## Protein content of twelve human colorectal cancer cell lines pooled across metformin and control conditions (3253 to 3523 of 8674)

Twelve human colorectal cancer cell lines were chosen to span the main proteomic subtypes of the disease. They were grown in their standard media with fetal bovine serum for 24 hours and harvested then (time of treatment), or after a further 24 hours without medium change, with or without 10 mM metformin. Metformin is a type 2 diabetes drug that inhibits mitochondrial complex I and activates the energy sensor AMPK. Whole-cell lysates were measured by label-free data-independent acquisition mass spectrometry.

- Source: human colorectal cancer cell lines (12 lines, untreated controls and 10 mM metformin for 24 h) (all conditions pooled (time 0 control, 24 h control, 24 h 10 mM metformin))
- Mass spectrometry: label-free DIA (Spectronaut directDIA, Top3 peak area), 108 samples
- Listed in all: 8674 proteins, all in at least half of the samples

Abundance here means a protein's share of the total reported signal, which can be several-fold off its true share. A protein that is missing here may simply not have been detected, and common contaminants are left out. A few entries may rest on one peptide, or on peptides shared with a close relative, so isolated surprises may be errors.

3253. DCTN5, Dynactin subunit 5 | 39 ppm
3254. YIPF4, Protein YIPF4 | 39 ppm
3255. HARS2, Histidine--tRNA ligase, mitochondrial | 39 ppm
3256. SPATS2L, SPATS2-like protein | 39 ppm
3257. MOB2, MOB kinase activator 2 | 39 ppm
3258. BCAS2, Pre-mRNA-splicing factor SPF27 | 39 ppm
3259. ACAD8, Isobutyryl-CoA dehydrogenase, mitochondrial | 39 ppm
3260. LAMB3, Laminin subunit beta-3 | 39 ppm
3261. LIG3, DNA ligase 3 | 39 ppm
3262. RPP25, Ribonuclease P protein subunit p25 | 39 ppm
3263. UBE2Q1, Ubiquitin-conjugating enzyme E2 Q1 | 39 ppm
3264. TAP2, Antigen peptide transporter 2 | 39 ppm
3265. SYAP1, Synapse-associated protein 1 | 39 ppm
3266. CNOT9, CCR4-NOT transcription complex subunit 9 | 39 ppm
3267. SARS2, Serine--tRNA ligase, mitochondrial | 39 ppm
3268. SH3PXD2B, SH3 and PX domain-containing protein 2B | 39 ppm
3269. FIP1L1, Pre-mRNA 3'-end-processing factor FIP1 | 39 ppm
3270. COIL, Coilin | 39 ppm
3271. NSUN5, 28S rRNA (cytosine-C(5))-methyltransferase | 39 ppm
3272. PC, Pyruvate carboxylase, mitochondrial | 39 ppm
3273. RGS9, Regulator of G-protein signaling 9 | 39 ppm
3274. ZNF768, Zinc finger protein 768 | 39 ppm
3275. NUMBL, Numb-like protein | 39 ppm
3276. LAMTOR2, Ragulator complex protein LAMTOR2 | 39 ppm
3277. SPG21, Maspardin | 39 ppm
3278. MRPL15, Large ribosomal subunit protein uL15m | 39 ppm
3279. BUD13, BUD13 homolog | 39 ppm
3280. RCC1L, RCC1-like G exchanging factor-like protein | 39 ppm
3281. NDRG3, Protein NDRG3 | 39 ppm
3282. VPS36, Vacuolar protein-sorting-associated protein 36 | 39 ppm
3283. TACC1, Transforming acidic coiled-coil-containing protein 1 | 39 ppm
3284. LCLAT1, Lysocardiolipin acyltransferase 1 | 39 ppm
3285. LMAN2L, VIP36-like protein | 39 ppm
3286. CASK, Peripheral plasma membrane protein CASK | 39 ppm
3287. TFB1M, Dimethyladenosine transferase 1, mitochondrial | 39 ppm
3288. YJU2, Splicing factor YJU2 | 39 ppm
3289. EIF2B3, Translation initiation factor eIF2B subunit gamma | 39 ppm
3290. PCDHGC3, Protocadherin gamma-C3 | 39 ppm
3291. ABR, Active breakpoint cluster region-related protein | 39 ppm
3292. GCDH, Glutaryl-CoA dehydrogenase, mitochondrial | 39 ppm
3293. ZFP36L1, mRNA decay activator protein ZFP36L1 | 39 ppm
3294. MAK16, Protein MAK16 homolog | 39 ppm
3295. PRKAA1, 5'-AMP-activated protein kinase catalytic subunit alpha-1 | 39 ppm
3296. UBE2H, Ubiquitin-conjugating enzyme E2 H | 38 ppm
3297. SELENOT, Thioredoxin reductase-like selenoprotein T | 38 ppm
3298. ARHGEF16, Rho guanine nucleotide exchange factor 16 | 38 ppm
3299. S100A14, Protein S100-A14 | 38 ppm
3300. YIPF3, Protein YIPF3 | 38 ppm
3301. EP300, Histone acetyltransferase p300 | 38 ppm
3302. NEU1, Sialidase-1 | 38 ppm
3303. PRKCI, Protein kinase C iota type | 38 ppm
3304. NDUFA3, NADH dehydrogenase [ubiquinone] 1 alpha subcomplex subunit 3 | 38 ppm
3305. MRPS6, Small ribosomal subunit protein bS6m | 38 ppm
3306. KRR1, KRR1 small subunit processome component homolog | 38 ppm
3307. DAPK3, Death-associated protein kinase 3 | 38 ppm
3308. BRWD1, Bromodomain and WD repeat-containing protein 1 | 38 ppm
3309. UBE2G1, Ubiquitin-conjugating enzyme E2 G1 | 38 ppm
3310. ACBD5, Acyl-CoA-binding domain-containing protein 5 | 38 ppm
3311. TM9SF1, Transmembrane 9 superfamily member 1 | 38 ppm
3312. EHHADH, Peroxisomal bifunctional enzyme | 38 ppm
3313. SDHAF4, Succinate dehydrogenase assembly factor 4, mitochondrial | 38 ppm
3314. THAP11, THAP domain-containing protein 11 | 38 ppm
3315. ZNF428, Zinc finger protein 428 | 38 ppm
3316. TUBG1, Tubulin gamma-1 chain | 38 ppm
3317. STAT6, Signal transducer and activator of transcription 6 | 38 ppm
3318. NMD3, 60S ribosomal export protein NMD3 | 38 ppm
3319. AARS2, Alanine--tRNA ligase, mitochondrial | 38 ppm
3320. DUS3L, tRNA-dihydrouridine(47) synthase [NAD(P)(+)]-like | 38 ppm
3321. SLC35E1, Solute carrier family 35 member E1 | 38 ppm
3322. PTDSS2, Phosphatidylserine synthase 2 | 38 ppm
3323. NT5E, 5'-nucleotidase | 38 ppm
3324. SLX9, Ribosome biogenesis protein SLX9 homolog | 38 ppm
3325. ITCH, E3 ubiquitin-protein ligase Itchy homolog | 38 ppm
3326. PAN3, PAN2-PAN3 deadenylation complex subunit PAN3 | 38 ppm
3327. ABCD4, Lysosomal cobalamin transporter ABCD4 | 38 ppm
3328. MEAK7, MTOR-associated protein MEAK7 | 38 ppm
3329. RPA3, Replication protein A 14 kDa subunit | 38 ppm
3330. MFSD1, Lysosomal dipeptide transporter MFSD1 | 38 ppm
3331. PTGS2, Prostaglandin G/H synthase 2 | 38 ppm
3332. SPOUT1, 28S rRNA (uridine-N(3))-methyltransferase | 38 ppm
3333. PTPN12, Tyrosine-protein phosphatase non-receptor type 12 | 38 ppm
3334. RNF113A, E3 ubiquitin-protein ligase RNF113A | 38 ppm
3335. SDSL, Serine dehydratase-like | 38 ppm
3336. CYP4F2, Cytochrome P450 4F2 | 38 ppm
3337. RAMAC, RNA guanine-N7 methyltransferase activating subunit | 38 ppm
3338. WASHC4, WASH complex subunit 4 | 38 ppm
3339. MNAT1, CDK-activating kinase assembly factor MAT1 | 38 ppm
3340. NUBP1, Cytosolic Fe-S cluster assembly factor NUBP1 | 38 ppm
3341. SMARCB1, SWI/SNF-related matrix-associated actin-dependent regulator of chromatin subfamily B member 1 | 38 ppm
3342. PPP1R1B, Protein phosphatase 1 regulatory subunit 1B | 37 ppm
3343. RNF2, E3 ubiquitin-protein ligase RING2 | 37 ppm
3344. ANKH, Mineralization regulator ANKH | 37 ppm
3345. NEXN, Nexilin | 37 ppm
3346. GNAQ, Guanine nucleotide-binding protein G(q) subunit alpha | 37 ppm
3347. ITPR3, Inositol 1,4,5-trisphosphate-gated calcium channel ITPR3 | 37 ppm
3348. SLC29A1, Equilibrative nucleoside transporter 1 | 37 ppm
3349. PLCH1, 1-phosphatidylinositol 4,5-bisphosphate phosphodiesterase eta-1 | 37 ppm
3350. ODF2L, Protein BCAP | 37 ppm
3351. LIMCH1, LIM and calponin homology domains-containing protein 1 | 37 ppm
3352. PPP1R13L, RelA-associated inhibitor | 37 ppm
3353. POTEKP, Putative beta-actin-like protein 3 | 37 ppm
3354. RTF2, Replication termination factor 2 | 37 ppm
3355. NPTN, Neuroplastin | 37 ppm
3356. PTPN23, Tyrosine-protein phosphatase non-receptor type 23 | 37 ppm
3357. PILRB, Paired immunoglobulin-like type 2 receptor beta | 37 ppm
3358. CAV1, Caveolin-1 | 37 ppm
3359. BPHL, Serine hydrolase BPHL | 37 ppm
3360. FBP2, Fructose-1,6-bisphosphatase isozyme 2 | 37 ppm
3361. MRPL49, Large ribosomal subunit protein mL49 | 37 ppm
3362. ZGPAT, Zinc finger CCCH-type with G patch domain-containing protein | 37 ppm
3363. PYCR3, Pyrroline-5-carboxylate reductase 3 | 37 ppm
3364. STAM, Signal transducing adapter molecule 1 | 37 ppm
3365. PRIM2, DNA primase large subunit | 37 ppm
3366. TOMM6, Mitochondrial import receptor subunit TOM6 homolog | 37 ppm
3367. CGGBP1, CGG triplet repeat-binding protein 1 | 37 ppm
3368. SCAF1, Splicing factor, arginine/serine-rich 19 | 37 ppm
3369. TAF7, Transcription initiation factor TFIID subunit 7 | 37 ppm
3370. ERAL1, GTPase Era, mitochondrial | 37 ppm
3371. PDCD5, Programmed cell death protein 5 | 37 ppm
3372. RRP8, Ribosomal RNA-processing protein 8 | 37 ppm
3373. PHLDA2, Pleckstrin homology-like domain family A member 2 | 37 ppm
3374. FBH1, F-box DNA helicase 1 | 37 ppm
3375. PWP1, Periodic tryptophan protein 1 homolog | 37 ppm
3376. CIAO2B, Cytosolic iron-sulfur assembly component 2B | 37 ppm
3377. ALG8, Dolichyl pyrophosphate Glc1Man9GlcNAc2 alpha-1,3-glucosyltransferase | 37 ppm
3378. AFF2, AF4/FMR2 family member 2 | 37 ppm
3379. HMGCS1, Hydroxymethylglutaryl-CoA synthase, cytoplasmic | 37 ppm
3380. RAB6C, Ras-related protein Rab-6C | 37 ppm
3381. KIAA2013, Uncharacterized protein KIAA2013 | 37 ppm
3382. ANK3, Ankyrin-3 | 37 ppm
3383. GSK3A, Glycogen synthase kinase-3 alpha | 37 ppm
3384. TMEM263, Transmembrane protein 263 | 37 ppm
3385. SIN3A, Paired amphipathic helix protein Sin3a | 37 ppm
3386. NCOR1, Nuclear receptor corepressor 1 | 37 ppm
3387. ENPP4, Bis(5'-adenosyl)-triphosphatase ENPP4 | 37 ppm
3388. MICOS13, MICOS complex subunit MIC13 | 37 ppm
3389. ZNF638, Zinc finger protein 638 | 37 ppm
3390. ECI2, Enoyl-CoA delta isomerase 2 | 37 ppm
3391. GTF3C2, General transcription factor 3C polypeptide 2 | 37 ppm
3392. ARFIP2, Arfaptin-2 | 37 ppm
3393. RPRD2, Regulation of nuclear pre-mRNA domain-containing protein 2 | 37 ppm
3394. SYNJ2BP, Synaptojanin-2-binding protein | 37 ppm
3395. EMC4, ER membrane protein complex subunit 4 | 37 ppm
3396. FLCN, Folliculin | 37 ppm
3397. TPRKB, EKC/KEOPS complex subunit TPRKB | 37 ppm
3398. VWA8, von Willebrand factor A domain-containing protein 8 | 37 ppm
3399. NSUN4, 5-cytosine rRNA methyltransferase NSUN4 | 37 ppm
3400. CHMP4A, Charged multivesicular body protein 4a | 37 ppm
3401. ALKBH5, RNA demethylase ALKBH5 | 37 ppm
3402. DOCK7, Dedicator of cytokinesis protein 7 | 37 ppm
3403. RAB9A, Ras-related protein Rab-9A | 37 ppm
3404. CATR1, CATR tumorigenic conversion 1 protein | 37 ppm
3405. SLC30A1, Proton-coupled zinc antiporter SLC30A1 | 37 ppm
3406. CNNM4, Metal transporter CNNM4 | 37 ppm
3407. OSBPL10, Oxysterol-binding protein-related protein 10 | 37 ppm
3408. ZMAT2, Zinc finger matrin-type protein 2 | 37 ppm
3409. POP1, Ribonucleases P/MRP protein subunit POP1 | 37 ppm
3410. NDUFS4, NADH dehydrogenase [ubiquinone] iron-sulfur protein 4, mitochondrial | 37 ppm
3411. IFNGR1, Interferon gamma receptor 1 | 37 ppm
3412. TNS3, Tensin-3 | 37 ppm
3413. RIOX1, Ribosomal oxygenase 1 | 36 ppm
3414. EMC3, ER membrane protein complex subunit 3 | 36 ppm
3415. RASA1, Ras GTPase-activating protein 1 | 36 ppm
3416. PRPSAP1, Phosphoribosyl pyrophosphate synthase-associated protein 1 | 36 ppm
3417. MOCS3, Adenylyltransferase and sulfurtransferase MOCS3 | 36 ppm
3418. ATG14, Beclin 1-associated autophagy-related key regulator | 36 ppm
3419. GMFB, Glia maturation factor beta | 36 ppm
3420. ATP6V1D, V-type proton ATPase subunit D | 36 ppm
3421. CERS2, Ceramide synthase 2 | 36 ppm
3422. AGRN, Agrin | 36 ppm
3423. COPRS, Coordinator of PRMT5 and differentiation stimulator | 36 ppm
3424. CARMIL1, F-actin-uncapping protein LRRC16A | 36 ppm
3425. CD109, CD109 antigen | 36 ppm
3426. COG7, Conserved oligomeric Golgi complex subunit 7 | 36 ppm
3427. SLC25A15, Mitochondrial ornithine transporter 1 | 36 ppm
3428. SLC39A11, Zinc transporter ZIP11 | 36 ppm
3429. ARMC8, Armadillo repeat-containing protein 8 | 36 ppm
3430. NAGA, Alpha-N-acetylgalactosaminidase | 36 ppm
3431. TUBB8, Tubulin beta-8 chain | 36 ppm
3432. BCL10, B-cell lymphoma/leukemia 10 | 36 ppm
3433. WBP4, WW domain-binding protein 4 | 36 ppm
3434. PRCC, Proline-rich protein PRCC | 36 ppm
3435. FBRSL1, Fibrosin-1-like protein | 36 ppm
3436. EIF2D, Eukaryotic translation initiation factor 2D | 36 ppm
3437. TM7SF2, Delta(14)-sterol reductase TM7SF2 | 36 ppm
3438. GOLM1, Golgi membrane protein 1 | 36 ppm
3439. MAP2K4, Dual specificity mitogen-activated protein kinase kinase 4 | 36 ppm
3440. PPIL1, Peptidyl-prolyl cis-trans isomerase-like 1 | 36 ppm
3441. ASPSCR1, Tether containing UBX domain for GLUT4 | 36 ppm
3442. CBX8, Chromobox protein homolog 8 | 36 ppm
3443. PSEN1, Presenilin-1 | 36 ppm
3444. NDUFA7, NADH dehydrogenase [ubiquinone] 1 alpha subcomplex subunit 7 | 36 ppm
3445. MTA3, Metastasis-associated protein MTA3 | 36 ppm
3446. CCDC25, Coiled-coil domain-containing protein 25 | 36 ppm
3447. POLR3F, DNA-directed RNA polymerase III subunit RPC6 | 36 ppm
3448. SMARCD3, SWI/SNF-related matrix-associated actin-dependent regulator of chromatin subfamily D member 3 | 36 ppm
3449. CST3, Cystatin-C | 36 ppm
3450. C2orf49, Ashwin | 36 ppm
3451. KIF3A, Kinesin-like protein KIF3A | 36 ppm
3452. PTGR1, Prostaglandin reductase 1 | 36 ppm
3453. TBCE, Tubulin-specific chaperone E | 36 ppm
3454. ACSS1, Acetyl-coenzyme A synthetase 2-like, mitochondrial | 36 ppm
3455. NDUFB7, NADH dehydrogenase [ubiquinone] 1 beta subcomplex subunit 7 | 36 ppm
3456. UTP15, U3 small nucleolar RNA-associated protein 15 homolog | 36 ppm
3457. RRP7A, Ribosomal RNA-processing protein 7 homolog A | 36 ppm
3458. PPP2R5E, Serine/threonine-protein phosphatase 2A 56 kDa regulatory subunit epsilon isoform | 36 ppm
3459. TSR2, Pre-rRNA-processing protein TSR2 homolog | 36 ppm
3460. PPP4R3B, Serine/threonine-protein phosphatase 4 regulatory subunit 3B | 36 ppm
3461. DVL2, Segment polarity protein dishevelled homolog DVL-2 | 36 ppm
3462. EEF1A2, Elongation factor 1-alpha 2 | 36 ppm
3463. GGT1, Glutathione hydrolase 1 proenzyme | 36 ppm
3464. CTH, Cystathionine gamma-lyase | 36 ppm
3465. IRF2BP1, Interferon regulatory factor 2-binding protein 1 | 36 ppm
3466. EPS8L1, Epidermal growth factor receptor kinase substrate 8-like protein 1 | 36 ppm
3467. SRXN1, Sulfiredoxin-1 | 36 ppm
3468. SPIN1, Spindlin-1 | 36 ppm
3469. ANXA9, Annexin A9 | 36 ppm
3470. ZNF787, Zinc finger protein 787 | 36 ppm
3471. MECR, Enoyl-[acyl-carrier-protein] reductase, mitochondrial | 36 ppm
3472. NME4, Nucleoside diphosphate kinase, mitochondrial | 36 ppm
3473. POLR1A, DNA-directed RNA polymerase I subunit RPA1 | 35 ppm
3474. TBC1D8B, TBC1 domain family member 8B | 35 ppm
3475. PSMB10, Proteasome subunit beta type-10 | 35 ppm
3476. NEK7, Serine/threonine-protein kinase Nek7 | 35 ppm
3477. EIF5A2, Eukaryotic translation initiation factor 5A-2 | 35 ppm
3478. VMA21, Vacuolar ATPase assembly integral membrane protein VMA21 | 35 ppm
3479. TAGLN, Transgelin | 35 ppm
3480. MYO1A, Unconventional myosin-Ia | 35 ppm
3481. TGM2, Protein-glutamine gamma-glutamyltransferase 2 | 35 ppm
3482. MARS2, Methionine--tRNA ligase, mitochondrial | 35 ppm
3483. RABAC1, Prenylated Rab acceptor protein 1 | 35 ppm
3484. UBE2S, Ubiquitin-conjugating enzyme E2 S | 35 ppm
3485. VPS51, Vacuolar protein sorting-associated protein 51 homolog | 35 ppm
3486. FOXRED1, FAD-dependent oxidoreductase domain-containing protein 1 | 35 ppm
3487. PPP1R11, E3 ubiquitin-protein ligase PPP1R11 | 35 ppm
3488. PSME4, Proteasome activator complex subunit 4 | 35 ppm
3489. NFIX, Nuclear factor 1 X-type | 35 ppm
3490. AKAP8L, A-kinase anchor protein 8-like | 35 ppm
3491. FKBP14, Peptidyl-prolyl cis-trans isomerase FKBP14 | 35 ppm
3492. GOLGA3, Golgin subfamily A member 3 | 35 ppm
3493. SRP19, Signal recognition particle 19 kDa protein | 35 ppm
3494. GBE1, 1,4-alpha-glucan-branching enzyme | 35 ppm
3495. MEPCE, 7SK snRNA methylphosphate capping enzyme | 35 ppm
3496. FILIP1, Filamin-A-interacting protein 1 | 35 ppm
3497. SLBP, Histone RNA hairpin-binding protein | 35 ppm
3498. RUNX2, Runt-related transcription factor 2 | 35 ppm
3499. DNAJC10, DnaJ homolog subfamily C member 10 | 35 ppm
3500. RB1, Retinoblastoma-associated protein | 35 ppm
3501. NARS2, Asparaginyl-tRNA synthetase | 35 ppm
3502. ZNF106, Zinc finger protein 106 | 35 ppm
3503. DDHD1, Phospholipase DDHD1 | 35 ppm
3504. ABHD16A, Phosphatidylserine lipase ABHD16A | 35 ppm
3505. QPRT, Nicotinate-nucleotide pyrophosphorylase [carboxylating] | 35 ppm
3506. GTF2E1, General transcription factor IIE subunit 1 | 35 ppm
3507. GLYR1, Cytokine-like nuclear factor N-PAC | 35 ppm
3508. MRPL35, Large ribosomal subunit protein bL35m | 35 ppm
3509. IBA57, Iron-sulfur cluster assembly factor IBA57, mitochondrial | 35 ppm
3510. SEL1L, Protein sel-1 homolog 1 | 35 ppm
3511. VPS50, Syndetin | 35 ppm
3512. ANAPC10, Anaphase-promoting complex subunit 10 | 35 ppm
3513. MPC1, Mitochondrial pyruvate carrier 1 | 35 ppm
3514. ZNF830, Zinc finger protein 830 | 35 ppm
3515. APOL2, Apolipoprotein L2 | 35 ppm
3516. RABEPK, Rab9 effector protein with kelch motifs | 35 ppm
3517. TMEM179B, Transmembrane protein 179B | 35 ppm
3518. NUDT3, Diphosphoinositol polyphosphate phosphohydrolase 1 | 35 ppm
3519. CAMK2A, Calcium/calmodulin-dependent protein kinase type II subunit alpha | 35 ppm
3520. DERL2, Derlin-2 | 35 ppm
3521. ADISSP, Adipose-secreted signaling protein | 35 ppm
3522. WFS1, Wolframin | 35 ppm
3523. AIDA, Axin interactor, dorsalization-associated protein | 35 ppm